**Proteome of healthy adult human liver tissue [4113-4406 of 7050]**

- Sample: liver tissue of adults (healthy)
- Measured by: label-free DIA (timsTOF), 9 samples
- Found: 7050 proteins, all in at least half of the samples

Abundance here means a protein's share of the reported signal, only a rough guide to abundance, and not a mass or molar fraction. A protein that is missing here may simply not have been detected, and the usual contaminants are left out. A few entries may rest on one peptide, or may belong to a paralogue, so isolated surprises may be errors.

KRR1 (KRR1 small subunit processome component homolog): 17 ppm; ABHD15 (Protein ABHD15): 17 ppm; C6orf47 (Uncharacterized protein C6orf47): 17 ppm; SNRPF (Small nuclear ribonucleoprotein F): 17 ppm; MLIP (Muscular LMNA-interacting protein): 17 ppm; EEF1E1 (Eukaryotic translation elongation factor 1 epsilon-1): 17 ppm; RHBDD1 (Rhomboid-related protein 4): 17 ppm; PLPP6 (Polyisoprenoid diphosphate/phosphate phosphohydrolase PLPP6): 17 ppm; ITGA6 (Integrin alpha-6): 17 ppm; ARVCF (Splicing regulator ARVCF): 17 ppm; MRPL10 (Large ribosomal subunit protein uL10m): 17 ppm; SMLR1 (Small leucine-rich protein 1): 17 ppm; HSPBP1 (Hsp70-binding protein 1): 17 ppm; TRIM55 (Tripartite motif-containing protein 55): 17 ppm; RGL2 (Ral guanine nucleotide dissociation stimulator-like 2): 17 ppm; UXT (Protein UXT): 17 ppm, found in 8 of 9; ACY3 (N-acyl-aromatic-L-amino acid amidohydrolase (carboxylate-forming)): 17 ppm; PNN (Pinin): 17 ppm; GLTPD2 (Glycolipid transfer protein domain-containing protein 2): 17 ppm; HOOK3 (Protein Hook homolog 3): 17 ppm; LYVE1 (Lymphatic vessel endothelial hyaluronic acid receptor 1): 17 ppm; THYN1 (Thymocyte nuclear protein 1): 17 ppm; IL1RN (Interleukin-1 receptor antagonist protein): 17 ppm; PRPF6 (Pre-mRNA-processing factor 6): 17 ppm; GNL1 (Guanine nucleotide-binding protein-like 1): 17 ppm; CNOT2 (CCR4-NOT transcription complex subunit 2): 17 ppm; PCID2 (PCI domain-containing protein 2): 17 ppm, found in 8 of 9; EXOC6B (Exocyst complex component 6B): 17 ppm; SYNGR2 (Synaptogyrin-2): 17 ppm.
STMN1 (Stathmin): 17 ppm; TXNDC9 (Thioredoxin domain-containing protein 9): 17 ppm; FBXO2 (F-box only protein 2): 17 ppm; ATG4A (Cysteine protease ATG4A): 17 ppm; OSBPL8 (Oxysterol-binding protein-related protein 8): 17 ppm; MTFR1L (Mitochondrial fission regulator 1-like): 17 ppm; MGAT2 (Alpha-1,6-mannosyl-glycoprotein 2-beta-N-acetylglucosaminyltransferase): 17 ppm; BAG1 (BAG family molecular chaperone regulator 1): 17 ppm; VTI1B (Vesicle transport through interaction with t-SNAREs homolog 1B): 17 ppm; MZB1 (Marginal zone B- and B1-cell-specific protein): 17 ppm; NEB (Nebulin): 17 ppm, found in 8 of 9; XRN1 (5'-3' exoribonuclease 1): 17 ppm; SHANK3 (SH3 and multiple ankyrin repeat domains protein 3): 17 ppm; ZPR1 (Zinc finger protein ZPR1): 17 ppm; RMC1 (Regulator of MON1-CCZ1 complex): 17 ppm; NOSIP (Nitric oxide synthase-interacting protein): 17 ppm; STX6 (Syntaxin-6): 17 ppm, found in 8 of 9; YTHDF2 (YTH domain-containing family protein 2): 17 ppm; ODR4 (Protein odr-4 homolog): 17 ppm; HVCN1 (Voltage-gated hydrogen channel 1): 17 ppm; TNFAIP2 (Tumor necrosis factor alpha-induced protein 2): 17 ppm; CTDSP1 (Carboxy-terminal domain RNA polymerase II polypeptide A small phosphatase 1): 17 ppm; UNG (Uracil-DNA glycosylase): 17 ppm; HERC4 (Probable E3 ubiquitin-protein ligase HERC4): 17 ppm; SLCO1C1 (Solute carrier organic anion transporter family member 1C1): 17 ppm; DHRS7B (Dehydrogenase/reductase SDR family member 7B): 17 ppm; CAPN7 (Calpain-7): 17 ppm; ILKAP (Integrin-linked kinase-associated serine/threonine phosphatase 2C): 17 ppm; CDKN2C (Cyclin-dependent kinase 4 inhibitor C): 17 ppm.
SLC25A46 (Mitochondrial outer membrane protein SLC25A46): 17 ppm; ANKHD1 (Ankyrin repeat and KH domain-containing protein 1): 17 ppm; UACA (Uveal autoantigen with coiled-coil domains and ankyrin repeats): 17 ppm; TFCP2 (Alpha-globin transcription factor CP2): 17 ppm; MTFMT (Methionyl-tRNA formyltransferase, mitochondrial): 17 ppm; TFPI (Tissue factor pathway inhibitor): 17 ppm; OXNAD1 (Oxidoreductase NAD-binding domain-containing protein 1): 17 ppm; LAMB1 (Laminin subunit beta-1): 17 ppm; FHL3 (Four and a half LIM domains protein 3): 17 ppm; MNDA (Myeloid cell nuclear differentiation antigen): 17 ppm; FES (Tyrosine-protein kinase Fes/Fps): 17 ppm; AIFM2 (Ferroptosis suppressor protein 1): 17 ppm; PDPR (Pyruvate dehydrogenase phosphatase regulatory subunit, mitochondrial): 17 ppm, found in 8 of 9; UBE3C (Ubiquitin-protein ligase E3C): 17 ppm; SLC39A7 (Zinc transporter SLC39A7): 17 ppm; CDC16 (Cell division cycle protein 16 homolog): 17 ppm; BCAS2 (Pre-mRNA-splicing factor SPF27): 17 ppm; EEPD1 (Endonuclease/exonuclease/phosphatase family domain-containing protein 1): 17 ppm; MCAT (Malonyl-CoA-acyl carrier protein transacylase, mitochondrial): 17 ppm; STK38L (Serine/threonine-protein kinase 38-like): 17 ppm; MAPK9 (Mitogen-activated protein kinase 9): 17 ppm; MFAP1 (Microfibrillar-associated protein 1): 17 ppm; PLEKHF2 (Pleckstrin homology domain-containing family F member 2): 17 ppm; ATE1 (Arginyl-tRNA--protein transferase 1): 17 ppm; MXRA7 (Matrix-remodeling-associated protein 7): 17 ppm; TRAPPC4 (Trafficking protein particle complex subunit 4): 17 ppm; PNPT1 (Polyribonucleotide nucleotidyltransferase 1, mitochondrial): 17 ppm; MYH16 (Putative uncharacterized protein MYH16): 17 ppm, found in 8 of 9; PARP9 (Protein mono-ADP-ribosyltransferase PARP9): 17 ppm.
ACE (Angiotensin-converting enzyme): 17 ppm; NSMCE2 (E3 SUMO-protein ligase NSE2): 17 ppm; SCAMP4 (Secretory carrier-associated membrane protein 4): 17 ppm, found in 7 of 9; MATN2 (Matrilin-2): 17 ppm; A0A1B0GVF1 (Uncharacterized protein): 17 ppm; DNAJC10 (DnaJ homolog subfamily C member 10): 16 ppm; VPS37A (Vacuolar protein sorting-associated protein 37A): 16 ppm; SNRNP40 (U5 small nuclear ribonucleoprotein 40 kDa protein): 16 ppm; TIMM17B (Mitochondrial import inner membrane translocase subunit Tim17-B): 16 ppm, found in 8 of 9; DOCK2 (Dedicator of cytokinesis protein 2): 16 ppm; RMND5A (E3 ubiquitin-protein transferase RMND5A): 16 ppm; LCN2 (Neutrophil gelatinase-associated lipocalin): 16 ppm; NUDT8 (Mitochondrial coenzyme A diphosphatase NUDT8): 16 ppm; TMEM177 (Transmembrane protein 177): 16 ppm; PPP1R11 (E3 ubiquitin-protein ligase PPP1R11): 16 ppm, found in 8 of 9; NF2 (Merlin): 16 ppm; LAMA2 (Laminin subunit alpha-2): 16 ppm; CWF19L1 (CWF19-like protein 1): 16 ppm; ABCB1 (ATP-dependent translocase ABCB1): 16 ppm; PQBP1 (Polyglutamine-binding protein 1): 16 ppm; KIF1C (Kinesin-like protein KIF1C): 16 ppm; DHX30 (ATP-dependent RNA helicase DHX30): 16 ppm; LRP1B (Low-density lipoprotein receptor-related protein 1B): 16 ppm; SYMPK (Symplekin): 16 ppm; HSPA12A (Heat shock 70 kDa protein 12A): 16 ppm; MFN2 (Mitofusin-2): 16 ppm; LRATD2 (Protein LRATD2): 16 ppm; ECE1 (Endothelin-converting enzyme 1): 16 ppm; PRNP (Major prion protein): 16 ppm.
XPNPEP2 (Xaa-Pro aminopeptidase 2): 16 ppm; MARCO (Macrophage receptor MARCO): 16 ppm; DNAJC7 (DnaJ homolog subfamily C member 7): 16 ppm; SUMO2 (Small ubiquitin-related modifier 2): 16 ppm; ZGPAT (Zinc finger CCCH-type with G patch domain-containing protein): 16 ppm; RBMS1/RBMS3 (RNA-binding motif, single-stranded-interacting protein 1): 16 ppm, found in 8 of 9; PIP4K2A (Phosphatidylinositol 5-phosphate 4-kinase type-2 alpha): 16 ppm; SMAP (Small acidic protein): 16 ppm; DNAJC17 (DnaJ homolog subfamily C member 17): 16 ppm; CARD8 (Caspase recruitment domain-containing protein 8): 16 ppm; THAP12 (52 kDa repressor of the inhibitor of the protein kinase): 16 ppm, found in 6 of 9; AAMP (Angio-associated migratory cell protein): 16 ppm; CPD (Carboxypeptidase D): 16 ppm; CYTH4 (Cytohesin-4): 16 ppm, found in 7 of 9; HECTD3 (E3 ubiquitin-protein ligase HECTD3): 16 ppm; DCAKD (Dephospho-CoA kinase domain-containing protein): 16 ppm; SMIM8 (Small integral membrane protein 8): 16 ppm, found in 8 of 9; CHTOP (Chromatin target of PRMT1 protein): 16 ppm; GRWD1 (Glutamate-rich WD repeat-containing protein 1): 16 ppm; PPIE (Peptidyl-prolyl cis-trans isomerase E): 16 ppm; CES3 (Carboxylesterase 3): 16 ppm; CHERP (Calcium homeostasis endoplasmic reticulum protein): 16 ppm; GOLGA4 (Golgin subfamily A member 4): 16 ppm; MIER1 (Mesoderm induction early response protein 1): 16 ppm; SBF1 (Myotubularin-related protein 5): 16 ppm; RXRA (Retinoic acid receptor RXR-alpha): 16 ppm; SLC35D1 (Nucleotide sugar transporter SLC35D1): 16 ppm, found in 8 of 9; TRIP12 (E3 ubiquitin-protein ligase TRIP12): 16 ppm; VPS33A (Vacuolar protein sorting-associated protein 33A): 16 ppm.
FAT1 (Protocadherin Fat 1): 16 ppm; ITGA3 (Integrin alpha-3): 16 ppm, found in 7 of 9; ARHGAP6 (Rho GTPase-activating protein 6): 16 ppm; SMPD1 (Sphingomyelin phosphodiesterase): 16 ppm; P2RX4 (P2X purinoceptor 4): 16 ppm; FEN1 (Flap endonuclease 1): 16 ppm; IGKV1-27 (Immunoglobulin kappa variable 1-27): 16 ppm, found in 8 of 9; RNF114 (E3 ubiquitin-protein ligase RNF114): 16 ppm; RABGEF1 (Rab5 GDP/GTP exchange factor): 16 ppm; OSGEPL1 (tRNA N6-adenosine threonylcarbamoyltransferase, mitochondrial): 16 ppm; POLD1 (DNA polymerase delta catalytic subunit): 16 ppm, found in 7 of 9; PDCD7 (Programmed cell death protein 7): 16 ppm, found in 6 of 9; EEF2K (Eukaryotic elongation factor 2 kinase): 16 ppm; NUP210 (Nuclear pore membrane glycoprotein 210): 16 ppm; MRPL16 (Large ribosomal subunit protein uL16m): 16 ppm, found in 8 of 9; CGGBP1 (CGG triplet repeat-binding protein 1): 16 ppm; FAF1 (FAS-associated factor 1): 16 ppm; POLB (DNA polymerase beta): 16 ppm; PPM1K (Protein phosphatase Mn(2+)-dependent 1K): 16 ppm; EIF1AX (Eukaryotic translation initiation factor 1A, X-chromosomal): 16 ppm, found in 7 of 9; ITGA2B (Integrin alpha-IIb): 16 ppm; KIF2A (Kinesin-like protein KIF2A): 16 ppm; MANBAL (Protein MANBAL): 16 ppm; ESF1 (ESF1 homolog): 16 ppm; ARHGAP17 (Rho GTPase-activating protein 17): 16 ppm; SREK1 (Splicing regulatory glutamine/lysine-rich protein 1): 16 ppm, found in 8 of 9; NOS3 (Nitric oxide synthase 3): 16 ppm; HDDC2 (5'-deoxynucleotidase HDDC2): 16 ppm; POLR2B (DNA-directed RNA polymerase II subunit RPB2): 16 ppm.
CRYZL1 (Quinone oxidoreductase-like protein 1): 16 ppm; KLF3 (Krueppel-like factor 3): 16 ppm; TNFAIP8L2 (Tumor necrosis factor alpha-induced protein 8-like protein 2): 16 ppm; MRPL4 (Large ribosomal subunit protein uL4m): 16 ppm; AARS2 (Alanine--tRNA ligase, mitochondrial): 16 ppm; TUBB1 (Tubulin beta-1 chain): 16 ppm; KIF21A (Kinesin-like protein KIF21A): 16 ppm; LRSAM1 (E3 ubiquitin-protein ligase LRSAM1): 16 ppm; GPAA1 (GPI-anchor transamidase component GPAA1): 16 ppm, found in 8 of 9; GXYLT1 (Glucoside xylosyltransferase 1): 16 ppm; LARP1 (La-related protein 1): 16 ppm; RAB17 (Ras-related protein Rab-17): 16 ppm; NUP133 (Nuclear pore complex protein Nup133): 16 ppm; CHPT1 (Cholinephosphotransferase 1): 16 ppm; HIGD1A (HIG1 domain family member 1A, mitochondrial): 16 ppm; MTPAP (Poly(A) RNA polymerase, mitochondrial): 16 ppm; NFYC (Nuclear transcription factor Y subunit gamma): 16 ppm; SF3B6 (Splicing factor 3B subunit 6): 16 ppm; HMCES (Abasic site processing protein HMCES): 16 ppm; BIN3 (Bridging integrator 3): 16 ppm; EXOC8 (Exocyst complex component 8): 16 ppm, found in 8 of 9; BAG5 (BAG family molecular chaperone regulator 5): 16 ppm; MLF2 (Myeloid leukemia factor 2): 16 ppm; PACS1 (Phosphofurin acidic cluster sorting protein 1): 16 ppm; THBS2 (Thrombospondin-2): 16 ppm, found in 8 of 9; GIMAP4 (GTPase IMAP family member 4): 16 ppm; ADGRG6 (Adhesion G-protein coupled receptor G6): 16 ppm; SLC10A1 (Hepatic sodium/bile acid cotransporter): 16 ppm; IL18R1 (Interleukin-18 receptor 1): 16 ppm.
ASCC1 (Activating signal cointegrator 1 complex subunit 1): 16 ppm; HDAC2 (Histone deacetylase 2): 16 ppm, found in 8 of 9; SHC1 (SHC-transforming protein 1): 16 ppm; FOXRED1 (FAD-dependent oxidoreductase domain-containing protein 1): 16 ppm; YIPF3 (Protein YIPF3): 16 ppm; F13B (Coagulation factor XIII B chain): 16 ppm; TEX2 (Testis-expressed protein 2): 16 ppm; PIK3R4 (Phosphoinositide 3-kinase regulatory subunit 4): 16 ppm; PLEK (Pleckstrin): 16 ppm; VEZF1 (Vascular endothelial zinc finger 1): 16 ppm; PEX3 (Peroxisomal biogenesis factor 3): 16 ppm; PDS5A (Sister chromatid cohesion protein PDS5 homolog A): 16 ppm; ELAC2 (Zinc phosphodiesterase ELAC protein 2): 16 ppm; ARB2A (Cotranscriptional regulator ARB2A): 16 ppm; FCN3 (Ficolin-3): 16 ppm; CARS2 (Probable cysteine--tRNA ligase, mitochondrial): 16 ppm; FAS (Tumor necrosis factor receptor superfamily member 6): 16 ppm; NCBP3 (Nuclear cap-binding protein subunit 3): 16 ppm; COA7 (Cytochrome c oxidase assembly factor 7): 16 ppm; TIMM21 (Mitochondrial import inner membrane translocase subunit Tim21): 16 ppm; FABP5 (Fatty acid-binding protein 5): 16 ppm; TWIST2 (Twist-related protein 2): 16 ppm, found in 7 of 9; CTIF (CBP80/20-dependent translation initiation factor): 16 ppm; DAAM1 (Disheveled-associated activator of morphogenesis 1): 16 ppm; PPP4R3B (Serine/threonine-protein phosphatase 4 regulatory subunit 3B): 16 ppm, found in 6 of 9; PWP1 (Periodic tryptophan protein 1 homolog): 16 ppm; BNIP3L (BCL2/adenovirus E1B 19 kDa protein-interacting protein 3-like): 16 ppm; MCMBP (Mini-chromosome maintenance complex-binding protein): 16 ppm; GMEB1 (Glucocorticoid modulatory element-binding protein 1): 15 ppm, found in 8 of 9.
BPNT1 (3'(2'),5'-bisphosphate nucleotidase 1): 15 ppm; ZBED1 (E3 SUMO-protein ligase ZBED1): 15 ppm; RBM25 (RNA-binding protein 25): 15 ppm; TXLNG (Gamma-taxilin): 15 ppm, found in 7 of 9; NCKIPSD (NCK-interacting protein with SH3 domain): 15 ppm; VSIG4 (V-set and immunoglobulin domain-containing protein 4): 15 ppm; NRBF2 (Nuclear receptor-binding factor 2): 15 ppm; POGLUT3 (Protein O-glucosyltransferase 3): 15 ppm; PPP1R9B (Neurabin-2): 15 ppm; DDX27 (Probable ATP-dependent RNA helicase DDX27): 15 ppm; SMARCAL1 (SWI/SNF-related matrix-associated actin-dependent regulator of chromatin subfamily A-like protein 1): 15 ppm; SNX7 (Sorting nexin-7): 15 ppm; PPP1R3G (Protein phosphatase 1 regulatory subunit 3G): 15 ppm, found in 8 of 9; MX1 (Interferon-induced GTP-binding protein Mx1): 15 ppm; CLN5 (Bis(monoacylglycero)phosphate synthase CLN5): 15 ppm; RRS1 (Ribosome biogenesis regulatory protein homolog): 15 ppm; WDR36 (WD repeat-containing protein 36): 15 ppm; MYH7 (Myosin-7): 15 ppm, found in 8 of 9; AIG1 (Androgen-induced gene 1 protein): 15 ppm; UBTD2 (Ubiquitin domain-containing protein 2): 15 ppm, found in 7 of 9; COA5 (Cytochrome c oxidase assembly factor 5): 15 ppm; SLC30A10 (Calcium/manganese antiporter SLC30A10): 15 ppm; MRPL23 (Large ribosomal subunit protein uL23m): 15 ppm; S100A14 (Protein S100-A14): 15 ppm; SCAMP2 (Secretory carrier-associated membrane protein 2): 15 ppm; UBASH3B (Ubiquitin-associated and SH3 domain-containing protein B): 15 ppm, found in 8 of 9; IDUA (Alpha-L-iduronidase): 15 ppm; BAG4 (BAG family molecular chaperone regulator 4): 15 ppm; CDC27 (Cell division cycle protein 27 homolog): 15 ppm.
MBOAT7 (Membrane-bound acylglycerophosphatidylinositol O-acyltransferase MBOAT7): 15 ppm; FHIT (Bis(5'-adenosyl)-triphosphatase): 15 ppm; PRKCZ (Protein kinase C zeta type): 15 ppm, found in 8 of 9; PKN1 (Serine/threonine-protein kinase N1): 15 ppm; TPSB2/TPSAB1 (Tryptase beta-2): 15 ppm; PRRC2C (Protein PRRC2C): 15 ppm; DOK3 (Docking protein 3): 15 ppm, found in 7 of 9; IGHV3-38 (Probable non-functional immunoglobulin heavy variable 3-38): 15 ppm, found in 8 of 9; NMRK1 (Nicotinamide riboside kinase 1): 15 ppm; ASPSCR1 (Tether containing UBX domain for GLUT4): 15 ppm; UEVLD (Ubiquitin-conjugating enzyme E2 variant 3): 15 ppm; R3HCC1 (R3H and coiled-coil domain-containing protein 1): 15 ppm; SIRT2 (NAD-dependent protein deacetylase sirtuin-2): 15 ppm; ACAP2 (Arf-GAP with coiled-coil, ANK repeat and PH domain-containing protein): 15 ppm; GIMAP7 (GTPase IMAP family member 7): 15 ppm; SGPP1 (Sphingosine-1-phosphate phosphatase 1): 15 ppm, found in 8 of 9; NAA15 (N-alpha-acetyltransferase 15, NatA auxiliary subunit): 15 ppm; MAN2B2 (Epididymis-specific alpha-mannosidase): 15 ppm; CNDP1 (Beta-Ala-His dipeptidase): 15 ppm; SGK2 (Serine/threonine-protein kinase Sgk2): 15 ppm, found in 8 of 9; NUP54 (Nucleoporin p54): 15 ppm; PTBP3 (Polypyrimidine tract-binding protein 3): 15 ppm; TBL3 (Transducin beta-like protein 3): 15 ppm, found in 8 of 9; TAP2 (Antigen peptide transporter 2): 15 ppm; DNAJB4 (DnaJ homolog subfamily B member 4): 15 ppm; SF3B5 (Splicing factor 3B subunit 5): 15 ppm; ZFAND1 (AN1-type zinc finger protein 1): 15 ppm; LMOD1 (Leiomodin-1): 15 ppm, found in 5 of 9; THEM4 (Acyl-coenzyme A thioesterase THEM4): 15 ppm.
RAB3GAP1 (Rab3 GTPase-activating protein catalytic subunit): 15 ppm; ANKRD27 (Ankyrin repeat domain-containing protein 27): 15 ppm, found in 8 of 9; HMBOX1 (Homeobox-containing protein 1): 15 ppm; EXOSC2 (Exosome complex component RRP4): 15 ppm.